Farsa Phenylalanine--tRNA ligase alpha subunit in Rattus norvegicus [Q505J8]

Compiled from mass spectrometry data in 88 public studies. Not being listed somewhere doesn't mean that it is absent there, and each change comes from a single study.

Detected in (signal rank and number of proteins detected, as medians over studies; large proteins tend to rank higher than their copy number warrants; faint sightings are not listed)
  cardiac fibroblasts; rank 380 of 2800 (1 study)
  INS-1 cells; rank 690 of 5000 (1 study)
  NR8383 cells; rank 770 of 3700 (2 studies, 530 to 1000)
  submandibular gland; rank 920 of 4700 (1 study)
  cultured neuronal cells; rank 1100 of 6300 (1 study)
  oligodendrocyte precursor cells; rank 800 of 3400 (1 study)
  RCS cells; rank 850 of 3400 (1 study)
  ovary; rank 740 of 2400 (1 study)
  NR8383 macrophages; rank 560 of 1300 (1 study)
  PC12 cells; rank 940 of 3600 (3 studies, 230 to 1200)
  heart ventricle; rank 730 of 2100 (1 study)
  right ventricle; rank 1200 of 5300 (1 study)
  astrocytes; rank 960 of 3700 (1 study)
  cardiomyocyte-neuron co-culture; rank 830 of 2500 (1 study)
  right atrium; rank 1300 of 5700 (1 study)
  left ventricle; rank 1300 of 5400 (1 study)
  thymus; rank 1100 of 3800 (1 study)
  prostate; rank 1100 of 3900 (1 study)
  left atrium; rank 1400 of 5600 (1 study)
  lung; rank 1300 of 5100 (3 studies, 1300 to 1600)
  cortical neurons; rank 1100 of 3300 (2 studies, 1000 to 1100)
  kidney; rank 1200 of 4000 (6 studies, 1100 to 1600)
  neurointermediate lobe of pituitary; rank 1700 of 7400 (2 studies, 1400 to 2000)
  cardiomyocytes; rank 1200 of 3500 (4 studies, 500 to 1600)
  testis; rank 1100 of 3000 (4 studies, 980 to 1400)
  liver; rank 1100 of 2800 (13 studies, middle half 780 to 1200)
  C6 cells; rank 760 of 1300 (1 study)
  kidney tubules; rank 1600 of 5900 (1 study)
  bone marrow mesenchymal stromal cells; rank 1800 of 7300 (1 study)
  frontal cortex; rank 1600 of 5800 (2 studies, 760 to 2500)
  heart; rank 1400 of 4200 (9 studies, middle half 1300 to 1700)
  glomerulus; rank 1800 of 6200 (1 study)
  skeletal muscle; rank 1200 of 2600 (2 studies)
  heart left ventricle; rank 1400 of 3400 (3 studies, 850 to 1600)
  primary hepatocytes; rank 1200 of 2200 (1 study)
  INS-1E cells; rank 2000 of 6300 (2 studies, 1700 to 2200)
  spermatids; rank 1600 of 4200 (1 study)
  blood; rank 940 of 1400 (1 study)
  heart primordium; rank 2200 of 7200 (1 study)
  spermatocytes; rank 1700 of 4300 (1 study)
  cerebral cortex; rank 1700 of 3900 (1 study)
  medial amygdala; rank 1800 of 4500 (1 study)
  spinal cord; rank 2000 of 5500 (4 studies, 1900 to 4600)
  medial prefrontal cortex; rank 1900 of 4500 (1 study)
  INS-1 832/13 cells; rank 1600 of 3200 (1 study)
  hippocampus; rank 2100 of 5200 (6 studies, 1800 to 3000)
  brain; rank 1600 of 3000 (8 studies, middle half 1400 to 1800)
  Sertoli cells; rank 2000 of 4400 (1 study)
  spleen; rank 1500 of 2600 (1 study)
  lateral septum; rank 1900 of 3800 (1 study)
  cerebellar white matter; rank 2100 of 4900 (1 study)
  cerebellum molecular layer; rank 2200 of 5100 (1 study)
  atrial cardiomyocytes; rank 2100 of 4400 (1 study)
  primitive heart tube; rank 2700 of 7100 (1 study)
  trigeminal ganglion; rank 2300 of 4800 (1 study)
  neocortex; rank 2000 of 3300 (1 study)

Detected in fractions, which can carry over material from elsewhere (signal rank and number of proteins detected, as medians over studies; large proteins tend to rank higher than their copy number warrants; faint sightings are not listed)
  PC12 cells, culture medium; rank 430 of 1900 (1 study)
  brain, synaptic vesicles; rank 620 of 3200 (1 study)
  INS-1E cells, cytoplasm; rank 1200 of 6800 (1 study)

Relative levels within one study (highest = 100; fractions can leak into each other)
  fractions of INS-1E cells: cytoplasm 100, whole 40, membranes 19, nucleus 4

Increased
  angiotumoroid (tumor cells plus microvascular fragments) vs tumor cell spheroid [angiotumoroids of primary rat breast tumor cells co-cultured with adipose-derived microvascular fragments in low-attachment culture vs spheroids of primary rat breast tumor cells grown in low-attachment culture]: 1.5× (n=4)
  7-day myotubes vs undifferentiated myoblasts [membrane-enriched fraction of rat L6 myoblast cell line differentiated into myotubes]: 1.5× (n=3)

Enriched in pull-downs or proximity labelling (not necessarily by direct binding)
  Tent5a wild-type pull-down vs uninduced control pull-down [anti-HA pull-downs from rat INS-1E cells]: quantified only in Tent5a WT (n=4)
  catalytically inactive Tent5a M1 pull-down vs uninduced control pull-down [anti-HA pull-downs from rat INS-1E cells]: quantified only in Tent5a M1 (n=4)

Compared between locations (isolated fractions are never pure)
  synaptic vesicle fraction vs synaptosome fraction [Rattus norvegicus brain]: 4.1× higher (n=3)
  cytoplasm vs total lysate [Rattus norvegicus INS-1E cells]: 1.9× higher (n=3)
  membrane fraction vs total lysate [Rattus norvegicus INS-1E cells]: 2.6× lower (n=3)
  nucleus vs total lysate [Rattus norvegicus INS-1E cells]: 10× lower (n=3)
  lung vs kidney [Rattus norvegicus]: 1.6× lower (n=4)
  skeletal muscle vs heart [Rattus norvegicus]: 2.1× higher (n=8, technical repeats)